== RACGAP1 (Rac GTPase-activating protein 1) in Homo sapiens (entries 1 to 264 of 792) ==

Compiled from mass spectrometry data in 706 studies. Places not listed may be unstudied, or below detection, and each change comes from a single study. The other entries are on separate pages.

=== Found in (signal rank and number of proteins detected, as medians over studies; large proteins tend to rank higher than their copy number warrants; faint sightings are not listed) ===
MKN45 cells: no. 290 of 2400 (1 study)
K029A cells: no. 560 of 6600 (1 study)
1BR3-hTERT cells: no. 650 of 7400 (1 study)
RCC4 cells: no. 620 of 6300 (1 study)
A549-hACE2 cells (Homo sapiens with Severe acute respiratory syndrome coronavirus 2): no. 820 of 6700 (1 study)
VM-Cub-1 cells: no. 510 of 2400 (1 study)
A549-hACE2 cells: no. 850 of 6700 (1 study)
LM2 cells: no. 970 of 7400 (1 study)
HaCaT cells (Homo sapiens with Human alphaherpesvirus 1): no. 910 of 5800 (1 study)
HMC3 cells: no. 1100 of 8100 (2 studies, 730 to 1600)
1321N1 cells: no. 1300 of 11000 (1 study)
KCNR cells: no. 1200 of 8700 (1 study)
AC16 cells (Homo sapiens with Severe acute respiratory syndrome coronavirus 2): no. 900 of 4400 (1 study)
HFFF-TERT fibroblasts (Homo sapiens with Vaccinia virus): no. 1200 of 6900 (2 studies, 1100 to 1200)
trophectoderm-like cells: no. 1300 of 8600 (1 study)
SNU-C5 cells (Homo sapiens with Escherichia coli): no. 1400 of 9100 (1 study)
HSC-6 cells: no. 840 of 3200 (1 study)
NCI-H1568 cells: no. 1300 of 7200 (1 study)
Burkitt lymphoma tumor: no. 1100 of 4900 (1 study)
HFE145 cells: no. 750 of 2400 (1 study)
BT-20 cells: no. 1400 of 8100 (1 study)
MDA-MB-231-LM2 cells: no. 1200 of 5600 (1 study)
NCI-H660 cells: no. 1600 of 9500 (1 study)
CHME3 cells: no. 1000 of 3800 (1 study)
Flp-In 293 cells: no. 1400 of 7700 (1 study)
HFFF-TERT fibroblasts: no. 1400 of 6900 (2 studies, 1300 to 1400)
T-ALL cells: no. 1400 of 7500 (1 study)
A549 cells (Homo sapiens with Simian adenovirus Y25 with Severe acute respiratory syndrome coronavirus 2): no. 1300 of 6400 (1 study)
SK-N-BE(2) cells (Homo sapiens with Human alphaherpesvirus 3): no. 1300 of 5600 (1 study)
HEK293 Flp-In cells: no. 1600 of 8400 (1 study)
OV231 cells: no. 1400 of 7200 (1 study)
SNU-C5 cells: no. 1500 of 8000 (1 study)
SNU-423 cells: no. 1400 of 6600 (1 study)
MRC-5 cells: no. 1000 of 3500 (1 study)
osteosarcoma cells: no. 1500 of 7100 (1 study)
KYSE-270 cells: no. 1600 of 8300 (1 study)
SCC13 cells: no. 1200 of 4400 (1 study)
BT-549 cells: no. 1500 of 7200 (2 studies, 1400 to 1700)
NALM-6 cells: no. 1600 of 8100 (1 study)
JHOC-5 cells: no. 1500 of 6900 (2 studies, 700 to 2300)
MAST109 cells: no. 1700 of 8700 (1 study)
TIG-3 cells: no. 1500 of 6700 (1 study)
Mast97 cells: no. 1700 of 8700 (1 study)
hCMEC/D3 cells: no. 1400 of 5500 (2 studies, 940 to 1800)
fibroblasts: no. 1600 of 7300 (3 studies, 1300 to 2100)
KM12 cells: no. 1400 of 5500 (2 studies, 1000 to 1700)
HAP1 cells: no. 1600 of 7000 (12 studies, middle half 1200 to 2100)
HLE-B3 cells: no. 1300 of 4600 (1 study)
HUVEC-CS cells: no. 1400 of 5900 (1 study)
PEO1 cells: no. 1500 of 6300 (1 study)
fibroblasts (Homo sapiens with Murine respirovirus): no. 1600 of 7300 (1 study)
cultured breast cell line: no. 1600 of 6900 (1 study)
giant cell tumor of bone cells: no. 1600 of 7000 (1 study)
JJN-3 cells: no. 1700 of 8400 (1 study)
ovarian clear cell carcinoma cells: no. 1500 of 6100 (1 study)
COR-L24 cells: no. 1800 of 8500 (1 study)
UM-UC-3 cells: no. 1300 of 4100 (2 studies, 1200 to 1300)
D283 Med cells: no. 1900 of 9600 (1 study)
foreskin fibroblasts: no. 1700 of 7200 (1 study)
OKF6/TERT1 cells: no. 1300 of 4100 (1 study)
HK-2 cells (Homo sapiens with Severe acute respiratory syndrome coronavirus 2): no. 1300 of 4300 (1 study)
Huh7 cells (Homo sapiens with Severe acute respiratory syndrome coronavirus 2): no. 1500 of 5900 (2 studies, 1300 to 1800)
EGI-1 cells: no. 1500 of 5800 (1 study)
renal proximal tubular epithelial cells (Homo sapiens with BK polyomavirus): no. 1800 of 7500 (1 study)
T24 cells: no. 1800 of 7700 (2 studies, 1300 to 2300)
NB1 cells: no. 1900 of 8300 (2 studies, 1800 to 2000)
cultured cancer cells: no. 1900 of 8300 (1 study)
CHP-212 cells: no. 910 of 1900 (1 study)
LS1034 cells: no. 1900 of 7900 (1 study)
KBM-7 cells: no. 1800 of 7500 (1 study)
RT-112 cells: no. 1100 of 2600 (1 study)
SU.86.86 cells: no. 1900 of 7900 (1 study)
OVCAR-3 cells: no. 2000 of 8700 (2 studies, 1100 to 2900)
fibroblasts (Homo sapiens with Human betaherpesvirus 5): no. 1800 of 6900 (1 study)
NCI-H929 cells: no. 2000 of 8500 (1 study)
HFFF2 cells (Homo sapiens with Human betaherpesvirus 5): no. 1800 of 6800 (1 study)
SEM cells: no. 2000 of 8100 (1 study)
A549 cells (Homo sapiens with Severe acute respiratory syndrome coronavirus 2): no. 1400 of 4100 (4 studies, 1200 to 2100)
Panc 10.05 cells: no. 1700 of 5500 (1 study)
C-28/I2 cells: no. 1400 of 3800 (1 study)
renal proximal tubular epithelial cells: no. 2000 of 7500 (1 study)
T2 cells: no. 1600 of 4700 (1 study)
Ewing sarcoma cells: no. 2000 of 7300 (1 study)
T-REx-293 cells: no. 1900 of 7100 (2 studies, 1800 to 2100)
A549-ACE2 cells: no. 1700 of 5700 (3 studies, 1600 to 2400)
MDA-MB-435 cells: no. 1000 of 2000 (1 study)
embryoid bodies: no. 2000 of 7200 (1 study)
U2OS cells: no. 1700 of 5400 (17 studies, middle half 1500 to 2700)
OCI-Ly1 cells: no. 2100 of 7900 (1 study)
A549-ACE2 cells (Homo sapiens with Severe acute respiratory syndrome-related coronavirus): no. 1800 of 5700 (1 study)
BLM cells: no. 2100 of 7700 (1 study)
BJ-5ta cells: no. 1900 of 6400 (1 study)
VL-17A cells: no. 1900 of 6100 (1 study)
urothelial cells (Homo sapiens with BK polyomavirus): no. 2100 of 7500 (1 study)
osteoblasts: no. 2000 of 7100 (1 study)
293T cells (Homo sapiens with Severe acute respiratory syndrome coronavirus 2): no. 2100 of 7600 (1 study)
glioma stem cells: no. 2000 of 7000 (3 studies, 2000 to 2300)
prostate cancer cells: no. 2000 of 7100 (3 studies, 630 to 3300)
SaOS-2 cells: no. 2000 of 7000 (1 study)
hESC-derived organoids: no. 2100 of 7200 (1 study)
MD55A3 cells: no. 2100 of 7700 (1 study)
KM12L4a cells: no. 1800 of 5600 (1 study)
Caco-2 cells: no. 1900 of 5900 (2 studies, 1800 to 2000)
SK-MEL-28 cells: no. 2100 of 7000 (2 studies, 1800 to 2300)
cervical squamous cell carcinoma cells: no. 2000 of 6300 (1 study)
A549-ACE2 cells (Homo sapiens with Severe acute respiratory syndrome coronavirus 2): no. 1900 of 5700 (3 studies, 1700 to 2400)
HaCaT cells: no. 2300 of 8400 (3 studies, 880 to 2500)
Flp-In T-REx 293 cells: no. 2300 of 8300 (1 study)
TT cells: no. 2300 of 8100 (1 study)
SF188 cells: no. 1300 of 2800 (1 study)
SUM159PT cells: no. 1900 of 5600 (5 studies, 1200 to 2000)
143B cells: no. 1700 of 4500 (1 study)
A431 cells: no. 2300 of 8000 (2 studies, 1900 to 2700)
blastocyst: no. 2000 of 5800 (1 study)
gastric cancer cell lines: no. 2200 of 7500 (1 study)
Huh7 cells (Homo sapiens with SARS coronavirus): no. 2100 of 6500 (1 study)
Ishikawa cells: no. 2200 of 6800 (1 study)
SK-BR-3 cells: no. 2000 of 5700 (2 studies, 1800 to 2100)
SK-MEL-147 cells: no. 2300 of 8000 (1 study)
glioblastoma cells: no. 2200 of 7200 (3 studies, 2000 to 6900)
HL-60 cells: no. 2000 of 5700 (3 studies, 600 to 2800)
Panc-1 cells: no. 2100 of 6600 (5 studies, 1000 to 2400)
HT-29 cells: no. 2300 of 7500 (5 studies, 430 to 2400)
MCF10A cells: no. 2200 of 6800 (4 studies, 2000 to 3900)
HEK293 cells: no. 2200 of 6800 (36 studies, middle half 1700 to 3200)
293T cells: no. 1900 of 5400 (2 studies, 1800 to 2100)
HFF-1 cells (Homo sapiens with Human betaherpesvirus 5): no. 1900 of 5100 (1 study)
iPSC-derived cardiomyocytes: no. 2500 of 8600 (2 studies, 2200 to 2800)
HEL92.1.7 cells: no. 2000 of 5800 (1 study)
GP2d cells: no. 2100 of 6200 (1 study)
MKN cells: no. 1300 of 2200 (1 study)
testis: no. 2000 of 5700 (1 study)
T47D cells: no. 2000 of 5700 (4 studies, 1500 to 2700)
SKOV3-IP1 cells: no. 2100 of 6300 (1 study)
NCI-H23 cells: no. 2100 of 6100 (2 studies, 1700 to 2500)
HBEC3-KT cells: no. 1900 of 4600 (1 study)
Huh7 cells: no. 2300 of 7400 (9 studies, middle half 2000 to 3200)
embryonic stem cells: no. 2300 of 7100 (6 studies, 1300 to 2800)
cancer cell lines: no. 2300 of 6900 (2 studies, 2000 to 2600)
A549 cells (Homo sapiens with Human adenovirus C serotype 5): no. 2100 of 5600 (1 study)
BeWo b30 cells: no. 1700 of 4000 (1 study)
colorectal cancer organoids: no. 2200 of 6300 (2 studies, 2100 to 2200)
HPAC cells: no. 2200 of 6100 (1 study)
ACHN cells: no. 1600 of 3400 (1 study)
A1847 cells: no. 1800 of 4400 (1 study)
OMM2.3 cells: no. 1600 of 3300 (1 study)
MOLT-4 cells: no. 2100 of 5600 (2 studies, 1800 to 2300)
BEAS-2B cells: no. 2000 of 5200 (2 studies, 1800 to 2200)
urothelial cells: no. 2400 of 7500 (1 study)
DLD-1 cells: no. 2200 of 6400 (4 studies, 1500 to 3200)
Caco-2 cells (Homo sapiens with Severe acute respiratory syndrome coronavirus 2): no. 2000 of 5100 (4 studies, 1700 to 3100)
proximal tubular epithelial cells: no. 2200 of 6400 (1 study)
OV81.2 cells: no. 2400 of 7200 (1 study)
Huh7 cells (Homo sapiens with MERS coronavirus): no. 2300 of 6900 (1 study)
QBI-293 cells: no. 2300 of 7000 (1 study)
CuFi-5 cells: no. 1700 of 3700 (1 study)
OVCAR-8 cells: no. 2300 of 6300 (2 studies, 1000 to 3500)
Caki-1 cells: no. 1600 of 3400 (1 study)
MCF7 and T47D cells: no. 2400 of 7400 (1 study)
ML-2 cells: no. 2200 of 5800 (1 study)
NIH:OVCAR-3 cells: no. 2000 of 4900 (1 study)
NCI-H1650 cells: no. 1700 of 3300 (1 study)
SK-N-BE(2) cells: no. 2300 of 6600 (2 studies, 1300 to 3400)
OECM-1 cells: no. 2400 of 6700 (1 study)
SCC-25 cells: no. 1700 of 3300 (1 study)
A549 cells (Homo sapiens with Influenza A virus): no. 2500 of 7100 (4 studies, 1900 to 6000)
MNT-1 cells: no. 2300 of 5800 (2 studies, 2100 to 2400)
PNT1A cells: no. 2200 of 5300 (1 study)
breast cell lines: no. 1500 of 2300 (1 study)
naive pluripotent stem cells: no. 2000 of 4300 (1 study)
luminal progenitor cells: no. 2300 of 5800 (1 study)
SW480 cells: no. 2500 of 6900 (7 studies, 1600 to 3800)
telencephalic organoids: no. 2300 of 5900 (1 study)
WM-266-4 cells: no. 1500 of 2500 (1 study)
Hep3B2.1-7 cells: no. 2500 of 6600 (1 study)
A549 cells: no. 2400 of 6400 (23 studies, middle half 1400 to 2900)
iPS cells: no. 2600 of 7100 (2 studies, 2100 to 3100)
H4 cells: no. 2200 of 5100 (1 study)
N/TERT-1 keratinocytes: no. 2500 of 6900 (1 study)
Jurkat cells: no. 2500 of 6500 (14 studies, middle half 2100 to 2900)
22Rv1 cells: no. 2200 of 5100 (8 studies, middle half 1800 to 2700)
MDA-MB-231 cells: no. 2200 of 4900 (27 studies, middle half 1600 to 2400)
HCT116 cells: no. 2300 of 5800 (27 studies, middle half 2000 to 2800)
MDA-MB-468 cells: no. 2400 of 6200 (4 studies, 1600 to 3100)
RKO cells: no. 2300 of 5600 (8 studies, middle half 1900 to 3000)
U-87 MG cells: no. 2800 of 7900 (2 studies, 2300 to 3200)
Calu-3 cells (Homo sapiens with Severe acute respiratory syndrome coronavirus 2): no. 2700 of 7400 (3 studies, 2100 to 5200)
BE(2)-C cells: no. 2300 of 5400 (2 studies, 2200 to 2400)
RPMI-8226 cells: no. 2500 of 6200 (2 studies, 1800 to 3100)
A375 cells: no. 2400 of 6200 (8 studies, middle half 1500 to 3000)
RC-K8 cells: no. 2800 of 7800 (1 study)
DU145 cells: no. 2500 of 6200 (2 studies, 1500 to 3500)
SK-MEL-239 cells: no. 2200 of 4700 (1 study)
NCI-H1975 cells: no. 2400 of 5500 (2 studies, 2100 to 2700)
AMO-1 cells: no. 1600 of 2600 (1 study)
iPSC-derived astrocytes (Homo sapiens with JC polyomavirus): no. 2800 of 7600 (1 study)
vertebra bone marrow: no. 2400 of 5400 (1 study)
OVSAHO cells: no. 2300 of 5000 (1 study)
H441 cells: no. 2800 of 7600 (3 studies, 1800 to 4000)
MM.1S cells: no. 2500 of 5900 (7 studies, 1800 to 4200)
Caki-2 cells: no. 1800 of 3300 (1 study)
AC16 cells: no. 2600 of 6500 (2 studies, 2400 to 2800)
bladder cancer cell lines: no. 2300 of 4900 (1 study)
HFFF-TERT fibroblasts (Homo sapiens with Human betaherpesvirus 5): no. 2600 of 6200 (1 study)
neural progenitor cells: no. 2800 of 7500 (2 studies, 2700 to 3000)
MIA PaCa-2 cells: no. 2600 of 6100 (8 studies, middle half 1900 to 3100)
stem cell-derived cerebral organoids: no. 2500 of 5600 (1 study)
pancreatic stellate cells: no. 2200 of 4200 (1 study)
DKFZ-BT66 cells: no. 2500 of 5700 (1 study)
HEK293T cells: no. 2600 of 6300 (30 studies, middle half 2200 to 3100)
SW1990 cells: no. 2800 of 7000 (1 study)
prostate tumor orthograft (Homo sapiens with Mus musculus): no. 1800 of 3000 (1 study)
LM3 cells: no. 2400 of 5300 (1 study)
HT-1080 cells: no. 2600 of 6200 (4 studies, 1900 to 3000)
BT-474 cells: no. 2900 of 7700 (2 studies, 2400 to 3500)
MCF-7 cells: no. 2700 of 6400 (19 studies, middle half 1800 to 3000)
LX-2 cells: no. 2900 of 7300 (2 studies, 2600 to 3200)
KM12C cells: no. 2800 of 6800 (1 study)
uterine fluid: no. 1700 of 2400 (1 study)
induced pluripotent stem cells: no. 3000 of 7700 (15 studies, middle half 2700 to 3500)
CD8+ CAR-T cells: no. 2700 of 6400 (1 study)
EA.hy926 cells: no. 3100 of 7900 (2 studies, 2800 to 3300)
HCT-15 cells: no. 2600 of 5900 (2 studies, 2400 to 2900)
NCI-H838 cells: no. 1900 of 3100 (1 study)
CaOV3 cells: no. 2500 of 5000 (1 study)
urothelial tumoroids: no. 2100 of 3800 (1 study)
cerebral organoids: no. 3000 of 7500 (3 studies, 1100 to 3400)
GAMG cells: no. 2900 of 7000 (2 studies, 2000 to 3900)
SiHa cells (Homo sapiens with Human papillomavirus type 16): no. 2200 of 3900 (1 study)
IGROV1 cells: no. 2500 of 5200 (1 study)
HFFF-TERT fibroblasts (Homo sapiens with human cytomegalovirus): no. 3000 of 7300 (1 study)
MFM223 and MDA-MB-231 cells: no. 2900 of 6900 (1 study)
Hs 578T cells: no. 2700 of 5600 (2 studies, 1800 to 3500)
SK-MEL-2 cells: no. 2900 of 6600 (1 study)
skin fibroblasts: no. 2200 of 3900 (4 studies, 1500 to 5200)
VCaP cells: no. 2800 of 6300 (2 studies, 2200 to 3500)
OCI cells: no. 1900 of 2900 (1 study)
KM12SM cells: no. 2900 of 6700 (1 study)
HMy2.C1R cells: no. 3200 of 7700 (1 study)
tumor pericytes: no. 2700 of 5600 (1 study)
WM239A cells: no. 3100 of 7200 (1 study)
U251 cells: no. 2700 of 5400 (3 studies, 1800 to 3400)
SK-OV-3 cells: no. 2400 of 4400 (2 studies, 2000 to 2800)
KG-1 cells: no. 2800 of 6000 (1 study)
MEL202 R625G-DEG cells: no. 3300 of 7900 (1 study)
THP-1 cells: no. 2800 of 6000 (9 studies, middle half 2800 to 3700)
A673 cells: no. 2800 of 5900 (2 studies, 2100 to 3600)
bone marrow mesenchymal stem cells: no. 3100 of 7100 (1 study)
SH-SY5Y cells: no. 3300 of 8000 (10 studies, middle half 2700 to 3700)
U937 cells: no. 2800 of 5800 (5 studies, 2200 to 3200)
SCaBER cells: no. 2700 of 5400 (1 study)
OE33 cells: no. 2800 of 5500 (1 study)
HPB-ALL cells: no. 2100 of 3200 (1 study)
MelJuSo cells: no. 3100 of 6700 (1 study)
IMR-90 cells: no. 3200 of 7500 (1 study)
PLB-985 cells: no. 2900 of 5900 (1 study)
melanoma cells: no. 3200 of 7400 (1 study)
RPTEC/TERT1 cells: no. 2400 of 4000 (1 study)
2-cell embryo: no. 2900 of 6100 (1 study)
CD4+ T cells: no. 3300 of 7700 (2 studies, 2500 to 4200)
ES-2 cells: no. 2600 of 4800 (1 study)
imBMEP-A cells: no. 2200 of 3500 (1 study)
Expi293F cells: no. 2200 of 3400 (1 study)
SK-N-BE(2)-C cells: no. 2600 of 4700 (1 study)